SHOX2 – Short stature homeobox protein 2 in Homo sapiens [O60902]

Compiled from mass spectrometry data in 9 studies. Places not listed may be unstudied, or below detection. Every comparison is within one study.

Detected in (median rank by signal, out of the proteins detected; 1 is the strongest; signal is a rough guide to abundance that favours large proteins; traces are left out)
- peripheral blood leukemia cells	rank 760 of 5600 (3 studies, 700 to 1700)
- peripheral blood AML blasts	rank 1400 of 5500 (1 study)
- A2780 cells	rank 3000 of 7300 (1 study)
- skeletal muscle	rank 2600 of 5100 (1 study)
- iPSC-derived dopaminergic neurons	rank 4200 of 8800 (1 study)
- iPSC-derived neural cells	rank 4200 of 8300 (1 study)

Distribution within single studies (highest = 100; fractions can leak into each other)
- central nervous system cancer cell lines 100, endometrium cancer cell lines 56, pleura cancer cell lines 38, upper aerodigestive tract cancer cell lines 33, down to stomach cancer cell lines 14
- LC4-1 cells 100, SUP-B15 cells 90, CCRF-SB cells 61, NALM-16 cells 43, down to 697 cells 18